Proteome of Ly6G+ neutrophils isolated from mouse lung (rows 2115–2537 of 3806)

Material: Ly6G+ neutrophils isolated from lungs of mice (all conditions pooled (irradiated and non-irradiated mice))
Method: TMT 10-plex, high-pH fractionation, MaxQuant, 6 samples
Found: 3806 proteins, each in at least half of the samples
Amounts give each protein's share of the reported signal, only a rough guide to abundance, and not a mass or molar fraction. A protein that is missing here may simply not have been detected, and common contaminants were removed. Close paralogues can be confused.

rank	symbol	accession	amount (ppm)
2115	Wnk1	P83741	35
2116	Actr10	Q9QZB7	35
2117	Srsf9	Q9D0B0	35
2118	Itch	Q8C863	35
2119	Nt5dc1	Q8C5P5	35
2120	Clasp1	E9Q6L0	35
2121	Acp6	Q8BP40	35
2122	Pip4k2c	Q91XU3	35
2123	Adissp	Q9D1K7	34
2124	Exoc1	Q8R3S6	34
2125	Gmds	Q8K0C9	34
2126	Timm8a1	Q9WVA2	34
2127	Nudt4	Q8R2U6	34
2128	Eml3	Q8VC03	34
2129	Hnrnph3	D3YWT1	34
2130	Prkd2	Q8BZ03	34
2131	Rpl22	P67984	34
2132	Plp2	Q9R1Q7	34
2133	Acad8	Q9D7B6	34
2134	Kif1c/Kif1b	O35071	34
2135	Vamp3	P63024	34
2136	Ndufs7	Q9DC70	34
2137	Cd63	P41731	34
2138	Palm	Q9Z0P4	34
2139	Camk2d/Camk2a	Q6PHZ2	34
2140	Slc4a1	P04919	34
2141	Dnajb11	Q99KV1	34
2142	F11r	O88792	34
2143	Tfam	P40630	34
2144	Smchd1	Q6P5D8	34
2145	Tsnax	Q9QZE7	34
2146	Nrbp1	Q99J45	33
2147	Pf4	Q9Z126	33
2148	Acot7	Q91V12	33
2149	Ube2k	P61087	33
2150	Mocs1	Q5RKZ7	33
2151	Alg2	Q9DBE8	33
2152	Sorbs3	Q9R1Z8	33
2153	Nlrx1	Q3TL44	33
2154	Iqsec1	Q8R0S2	33
2155	Npnt	Q91V88	33
2156	Gtf2i	Q9ESZ8	33
2157	Irak3	Q8K4B2	33
2158	Vps26b	Q8C0E2	33
2159	Vps4a	Q8VEJ9	33
2160	Ppp1r12c	Q3UMT1	33
2161	Ccm2	Q8K2Y9	33
2162	B2m	P01887	33
2163	Asap1	Q9QWY8	33
2164	Hdhd2	Q3UGR5	33
2165	Washc5	Q8C2E7	33
2166	Ppp1cc	P63087	33
2167	Wdfy1	E9Q4P1	33
2168	Ptms	Q66JR8	33
2169	Mbd2	Q9Z2E1	33
2170	Pbrm1	Q8BSQ9	33
2171	Wipi2	Q80W47	33
2172	Ctnnbl1	Q9CWL8	33
2173	Sh2d3c	Q9QZS8	32
2174	Stxbp3	Q60770	32
2175	Irgm1	Q60766	32
2176	Pabpc4	Q91YZ8	32
2177	Themis2	Q91YX0	32
2178	Eps15l1	Q60902	32
2179	Psmd4	O35226	32
2180	Naglu	O88325	32
2181	Rala	P63321	32
2182	Lancl1	O89112	32
2183	Ppp4r1	Q8K2V1	32
2184	Nid1	P10493	32
2185	Gatm	Q9D964	32
2186	Camk1	Q91YS8	32
2187	Arpp19	P56212	32
2188	Dnmt1	P13864	32
2189	Eloc	P83940	32
2190	Tm9sf4	Q8BH24	32
2191	Nucb2	P81117	32
2192	Galk2	Q68FH4	32
2193	Myl11	P97457	32
2194	Renbp	P82343	32
2195	Gtpbp1	O08582	32
2196	H2-K1	P01902	32
2197	Osbpl8	B9EJ86	31
2198	Htatip2	Q9Z2G9	31
2199	Sord	Q64442	31
2200	Eif5b	Q05D44	31
2201	Chmp2b	Q8BJF9	31
2202	Nup214	Q80U93	31
2203	Cd2ap	Q9JLQ0	31
2204	Arhgef7	Q9ES28	31
2205	Tnnt2	P50752	31
2206	Mxra7	Q9CZH7	31
2207	Eipr1	Q8K0G5	31
2208	Dcun1d1	Q9QZ73	31
2209	Nedd8	P29595	31
2210	Tbc1d9b	Q5SVR0	31
2211	Napsa	O09043	31
2212	Fndc3a	Q8BX90	31
2213	Mboat7	Q8CHK3	31
2214	Dennd3	A2RT67	31
2215	Sel1l	Q9Z2G6	31
2216	Ppil4	Q9CXG3	31
2217	Snf8	Q9CZ28	31
2218	Alyref	O08583	31
2219	Vps26c	O35075	31
2220	Mospd2	Q9CWP6	31
2221	Chmp1b2/Chmp1b1	Q9CQD4	31
2222	Abcf1	Q6P542	31
2223	Fip1l1	Q9D824	31
2224	Pmpca	Q9DC61	31
2225	Dad1	P61804	31
2226	Afg3l2	Q8JZQ2	31
2227	Spn	P15702	31
2228	Lactb2	Q99KR3	30
2229	Rps14	P62264	30
2230	Dnajc7	Q9QYI3	30
2231	Dap	Q91XC8	30
2232	Kdsr	Q6GV12	30
2233	Abcc4	E9Q236	30
2234	Cisd1	Q91WS0	30
2235	Armt1	A6H630	30
2236	Hspb1	P14602	30
2237	Fgg	Q8VCM7	30
2238	Sf3b4	Q8QZY9	30
2239	Cbfb	Q3UYR3	30
2240	Ncoa5	Q91W39	30
2241	Ankrd22	Q9D3J5	30
2242	Vkorc1l1	Q6TEK5	30
2243	Erlin1	Q91X78	30
2244	Washc2	Q6PGL7	30
2245	Pdk3	Q922H2	30
2246	Atp8a1	P70704	30
2247	Tsc22d4	Q9EQN3	30
2248	Spi1	P17433	30
2249	Timm13	P62075	30
2250	Upf2	A2AT37	30
2251	Scamp1	Q8K021	30
2252	Sp110	Q8BVK9	30
2253	Jpt1	P97825	30
2254	Anks1a	P59672	30
2255	Mif	P34884	30
2256	Numb	Q9QZS3	30
2257	Rab3gap2	Q8BMG7	30
2258	Cops3	O88543	30
2259	Ythdc1	E9Q5K9	30
2260	Gna11	P21278	29
2261	Derl1	Q99J56	29
2262	Ndufv3	Q3U422	29
2263	Uba6	Q8C7R4	29
2264	Tomm34	Q9CYG7	29
2265	Eif3g	Q9Z1D1	29
2266	Lamtor5	Q9D1L9	29
2267	Nif3l1	Q9EQ80	29
2268	Cul4b	A2A432	29
2269	Tnks1bp1	P58871	29
2270	Copz1	P61924	29
2271	Acbd3	Q8BMP6	29
2272	Akr7a2	Q8CG76	29
2273	Exosc6	Q8BTW3	29
2274	Ppp1r21	Q3TDD9	29
2275	Emc2	Q9CRD2	29
2276	Snx18	Q91ZR2	29
2277	Inpp5k	Q8C5L6	29
2278	Rpl38	Q9JJI8	28
2279	Ripk3	Q9QZL0	28
2280	Dbt	P53395	28
2281	Acsl5	Q8JZR0	28
2282	Nup54	Q8BTS4	28
2283	Gulp1	Q8K2A1	28
2284	Srpra	Q9DBG7	28
2285	Gmps	Q3THK7	28
2286	Ermp1	Q3UVK0	28
2287	Ddx39a	Q8VDW0	28
2288	Dgkz	Q80UP3	28
2289	Nup50	Q9JIH2	28
2290	Pmpcb	Q9CXT8	28
2291	Rgs19	Q9CX84	28
2292	Sts	P50427	28
2293	Ndufs5	Q99LY9	28
2294	Bloc1s1	O55102	28
2295	Nop10	Q9CQS2	28
2296	Srp9	P49962	28
2297	Mtap	Q9CQ65	28
2298	Snrpe	P62305	28
2299	Farsa	Q8C0C7	28
2300	Sod3	Q64466	28
2301	Cox4i2	Q91W29	28
2302	Nras	P08556	28
2303	Tomm20	Q9DCC8	28
2304	Eci3/Eci2	Q78JN3	28
2305	Cfl2	P45591	28
2306	Rab5a	Q9CQD1	28
2307	Samsn1	P57725	28
2308	Steap4	Q923B6	27
2309	Isoc2a	P85094	27
2310	Prpf38a	Q4FK66	27
2311	Twf1	Q91YR1	27
2312	Nfyb	P63139	27
2313	Slc12a6	Q924N4	27
2314	Mtmr6	Q8VE11	27
2315	Micu1	Q8VCX5	27
2316	G3bp2	P97379	27
2317	Itgax	Q9QXH4	27
2318	Golgb1	E9QAH1	27
2319	Dck	P43346	27
2320	Slc35a4	A0A087WQH8	27
2321	Mpc1	P63030	27
2322	Tbl1xr1	Q8BHJ5	27
2323	Pld3	O35405	27
2324	Sftpc	P21841	27
2325	Xpo7	Q9EPK7	27
2326	Itgav	P43406	27
2327	Pabpn1	Q8CCS6	27
2328	Cpox	P36552	27
2329	Stub1	Q9WUD1	27
2330	Vps45	P97390	27
2331	Cdk2ap1/Cdk2ap2	O35207	27
2332	Rbm7	Q9CQT2	27
2333	Ubl5	Q9EPV8	27
2334	FAM120A	Q6A0A9	27
2335	Nup88	Q8CEC0	27
2336	Ppih	Q9D868	27
2337	Ptp4a2	O70274	27
2338	Atl3	Q91YH5	27
2339	Sypl1	O09117	27
2340	Pin1	Q9QUR7	27
2341	Lsm3	P62311	27
2342	Rad21	Q61550	27
2343	Ggh	Q9Z0L8	26
2344	Polr2c	P97760	26
2345	Vsir	Q9D659	26
2346	Septin11	Q8C1B7	26
2347	Gosr2	O35166	26
2348	Uba5	Q8VE47	26
2349	Hdhd3	Q9CYW4	26
2350	Kpna1	Q60960	26
2351	Faf2	Q3TDN2	26
2352	Limch1	Q3UH68	26
2353	Kdm1a	Q6ZQ88	26
2354	Hspa2	P17156	26
2355	Trir	Q9D735	26
2356	Denr	Q9CQJ6	26
2357	Map2k4	P47809	26
2358	Bax	Q07813	26
2359	Fdxr	Q61578	26
2360	Ckmt1	P30275	26
2361	Ddx19a	Q61655	26
2362	Cenpa	O35216	26
2363	Pgam5	Q8BX10	26
2364	Atad3a	Q925I1	26
2365	Cyb5r1	Q9DB73	26
2366	Cope	O89079	26
2367	Parp3	Q3ULW8	26
2368	P2rx4	Q9JJX6	26
2369	Pbdc1	Q9D0B6	26
2370	Pik3cd	O35904	26
2371	Cops7b	Q8BV13	26
2372	Pfkfb3	A0A0A6YY64	26
2373	Mfn1/Mfn2	Q811U4	26
2374	Ptpre	P49446	26
2375	Rps28	P62858	25
2376	Lpgat1	Q91YX5	25
2377	Cdc40	Q9DC48	25
2378	Tnpo3	Q6P2B1	25
2379	Slc25a10	Q9QZD8	25
2380	Trrap	E9PZA7	25
2381	Smap1	Q91VZ6	25
2382	Zc3h4	Q6ZPZ3	25
2383	Dpp9	Q8BVG4	25
2384	Ncor1	Q60974	25
2385	Sec11a	Q9R0P6	25
2386	Emd	O08579	25
2387	Q3TQI7	Q3TQI7	25
2388	Lemd3	Q9WU40	25
2389	Hsph1	Q61699	25
2390	G3bp1	P97855	25
2391	Ehbp1l1	Q99MS7	25
2392	Hibadh	Q99L13	25
2393	Pik3r6	Q3U6Q4	25
2394	Fpr2	O88536	25
2395	Camk2g	Q923T9	25
2396	Commd2	Q8BXC6	25
2397	H2-Eb	P01915	25
2398	Thoc3	Q8VE80	25
2399	Acot13	Q9CQR4	25
2400	Pfdn5	Q9WU28	25
2401	Dnajb1	Q9QYJ3	25
2402	Serpinb9	O08797	25
2403	Pef1	Q8BFY6	25
2404	Stag1	Q9D3E6	25
2405	Bcat2	O35855	25
2406	Ccdc12	Q8R344	25
2407	Isy1	Q69ZQ2	25
2408	Ctdsp1	P58466	25
2409	Cd48	P18181	25
2410	Timm8b	P62077	25
2411	Nes	Q6P5H2	25
2412	Tacc1	Q6Y685	24
2413	Sltm	Q8CH25	24
2414	Eogt	Q8BYW9	24
2415	Glmp	Q9JHJ3	24
2416	Thoc6	Q5U4D9	24
2417	Acss2	Q9QXG4	24
2418	Dync1li2	Q6PDL0	24
2419	Cfap20	Q8BTU1	24
2420	Cul2	Q9D4H8	24
2421	Baz1a	O88379	24
2422	Thoc1	Q8R3N6	24
2423	Sec23ip	Q6NZC7	24
2424	Stfa3	P35173	24
2425	Lpcat1	Q3TFD2	24
2426	Tut7	Q5BLK4	24
2427	Ylpm1	Q9R0I7	24
2428	Tf	Q921I1	24
2429	Rps15	P62843	24
2430	Serpinb2	P12388	24
2431	Fpr1	P33766	24
2432	Cstf1	Q99LC2	24
2433	Ppp4r3a	Q6P2K6	24
2434	Micu2	Q8CD10	24
2435	Tmem214	Q8BM55	24
2436	Nisch	Q80TM9	24
2437	Arl2	Q9D0J4	24
2438	Nptn	P97300	24
2439	Eif2b3	B1AUN3	24
2440	Eif4g3	Q80XI3	24
2441	Map1s	Q8C052	24
2442	Hs1bp3	Q3TC93	24
2443	Sorbs1	Q62417	24
2444	Tppp	Q7TQD2	23
2445	Timm50	Q9D880	23
2446	Vps18	Q8R307	23
2447	Ythdf3	Q8BYK6	23
2448	C5ar1	P30993	23
2449	Kit	P05532	23
2450	Mfsd10	Q9D2V8	23
2451	Iws1	Q8C1D8	23
2452	Mcu	Q3UMR5	23
2453	Pnpt1	Q8K1R3	23
2454	Anpep	P97449	23
2455	Kank2	Q8BX02	23
2456	Dusp3	Q9D7X3	23
2457	Ash2l	Q91X20	23
2458	Nsun2	Q1HFZ0	23
2459	Prp4k	Q61136	23
2460	Ncln	Q8VCM8	23
2461	Ipo7	Q9EPL8	23
2462	Rai14	Q9EP71	23
2463	Rnasel	Q05921	23
2464	Sec63	Q8VHE0	23
2465	Hexim1	Q8R409	23
2466	Slc12a2	P55012	23
2467	Ndufs8	Q8K3J1	23
2468	Pik3c3	Q6PF93	23
2469	Cd163	Q2VLH6	23
2470	Eml4	Q3UMY5	23
2471	Zzef1	Q5SSH7	23
2472	Creg1	O88668	23
2473	Pald1	P70261	23
2474	Lyve1	Q8BHC0	23
2475	Soat1	Q61263	23
2476	Gpx3	P46412	23
2477	Ctbp2	P56546	23
2478	Tspo	P50637	23
2479	Igfbp7	Q61581	23
2480	Cd9	P40240	22
2481	Exoc3	Q6KAR6	22
2482	Pigs	Q6PD26	22
2483	Rapgef6	Q5NCJ0	22
2484	Ipo9	Q91YE6	22
2485	Zc3h18	Q0P678	22
2486	Paxbp1	P58501	22
2487	Rbm26	Q6NZN0	22
2488	Plvap	Q91VC4	22
2489	Rps6ka4	Q9Z2B9	22
2490	Cbx1	P83917	22
2491	Gfpt1	P47856	22
2492	Lemd2	Q6DVA0	22
2493	Mocos	Q14CH1	22
2494	Myd88	P22366	22
2495	Cib1	Q9Z0F4	22
2496	Acad10	Q8K370	22
2497	Map2k2	Q63932	22
2498	Adgrg3	Q8R0T6	22
2499	Sec11c	Q9D8V7	22
2500	Wdr33	Q8K4P0	22
2501	Gss	P51855	22
2502	Cd84	Q18PI6	22
2503	Dach1	Q9QYB2	22
2504	Ptgfrn	Q9WV91	22
2505	Chid1	Q922Q9	22
2506	Tbk1	Q9WUN2	22
2507	Golga3	P55937	22
2508	Pigk	Q9CXY9	22
2509	Apool	Q78IK4	22
2510	Tor4a	Q8BH02	22
2511	Git1	Q68FF6	22
2512	Hdgfl2	Q3UMU9	22
2513	Nup85	Q8R480	22
2514	Srp54	P14576	22
2515	Sytl1	Q99N80	22
2516	Fcgr3	P08508	22
2517	Glrx5	Q80Y14	22
2518	Lancl2	Q9JJK2	22
2519	Myadm	O35682	22
2520	Rbm15	Q0VBL3	22
2521	Ebp	P70245	22
2522	Edc4	Q3UJB9	22
2523	Vti1b	O88384	22
2524	Ccdc22	Q9JIG7	22
2525	Fxyd5	P97808	22
2526	Gaa	P70699	22
2527	Poglut1	Q8BYB9	22
2528	Cnot2	Q8C5L3	22
2529	Sumo3	Q9Z172	21
2530	Gas7	Q60780	21
2531	Smap2	Q7TN29	21
2532	Mtch1	Q791T5	21
2533	Cdc73	Q8JZM7	21
2534	Tmem109	Q3UBX0	21
2535	Enpp4	Q8BTJ4	21
2536	Ubxn6	Q99PL6	21
2537	Rida	P52760	21